RIP1, Cytochrome b-c1 complex subunit Rieske, mitochondrial in Saccharomyces cerevisiae

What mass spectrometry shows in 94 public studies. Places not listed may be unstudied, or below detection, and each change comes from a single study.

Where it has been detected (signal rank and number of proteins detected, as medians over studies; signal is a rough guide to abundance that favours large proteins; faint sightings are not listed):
* meiotic cells | #220 of 2600 (1 study)
* colonies | #210 of 2500 (1 study)
* cultured cells | #760 of 3100 (77 studies, middle half 470 to 1300)
* yeast bread (Triticum aestivum with Saccharomyces cerevisiae) | #620 of 1400 (1 study)

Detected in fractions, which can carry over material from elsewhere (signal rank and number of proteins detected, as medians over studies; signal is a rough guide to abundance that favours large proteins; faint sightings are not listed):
* cultured cells, mitochondria | #81 of 2600 (7 studies, 14 to 240)
* cultured cells, 3,000 g pellet | #190 of 3900 (1 study)
* cultured cells, nucleus | #190 of 3300 (1 study)
* cultured cells, 1,000 g pellet | #290 of 3900 (1 study)
* cultured cells, 6,000 g pellet | #410 of 4000 (1 study)
* cultured cells, insoluble fraction | #500 of 3000 (2 studies, 360 to 650)
* cultured cells, vacuoles | #430 of 2100 (1 study)
* cultured cells, soluble fraction | #640 of 2200 (2 studies, 480 to 790)

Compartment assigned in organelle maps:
* mitochondrion | yeast cells

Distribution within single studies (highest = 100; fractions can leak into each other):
* fractions of cultured cells: ER membranes, Rtn1 immunoisolation 100, carbonate-washed membranes 81, crude membranes 64, whole 49
* fractions of cultured cells: 3,000 g pellet 100, 1,000 g pellet 50, 6,000 g pellet 34, cytosol 1, down to 12,000 g pellet 1

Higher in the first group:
* nitrogen limitation (C/N 50) vs carbon limitation — Saccharomyces cerevisiae chemostat cultures at dilution rate 0.2 per hour — 2.2× (n=2)
* nitrogen limitation (C/N 115) vs carbon limitation — Saccharomyces cerevisiae chemostat cultures at dilution rate 0.2 per hour — 2.3× (n=2)
* 2 h glycerol at 37°C vs glucose, wild type — Saccharomyces cerevisiae BY4741 cells — 2.1× (n=4)
* ethanol vs glucose as carbon source, wild type — Saccharomyces cerevisiae cells — 11× (n=4)
* oleate vs glucose as carbon source — whole cells of Saccharomyces cerevisiae strain BY4741 — 2× (n=4)

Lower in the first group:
* ups1Δ vs wild type — Saccharomyces cerevisiae cells grown in synthetic complete glucose medium — 2.6× (n=4)
* 2 h recovery vs YPE growth, wild type — Saccharomyces cerevisiae cells — 1.7× (n=3)
* PMR1 deletion vs wild type — Saccharomyces cerevisiae cells grown on synthetic minimal glucose medium for 24 h — 1.4× (n=3)
* desiccated and rehydrated soluble fraction vs total lysate — clarified lysate of Saccharomyces cerevisiae BY4742 cells from log-phase culture — 2.6× (n=3)

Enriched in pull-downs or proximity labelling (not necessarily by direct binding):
* Mic60-PA pull-down vs untagged wild-type control — Protein A affinity purifications from Saccharomyces cerevisiae mitochondria — 7.2× (n=4)
* Aim11-HA pull-down vs empty vector — anti-HA immunoprecipitates from isolated mitochondria of Saccharomyces cerevisiae — quantified only in Aim11-HA (n=2)

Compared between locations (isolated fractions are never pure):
* Elo3-isolated ER membranes vs whole cell lysate — Saccharomyces cerevisiae cells expressing Elo3 bait grown in SCD complete medium — 2.3× higher (n=3)
* Rtn1-isolated ER membranes vs whole cell lysate — Saccharomyces cerevisiae cells expressing Rtn1 bait grown in SCD complete medium — 1.8× higher (n=3)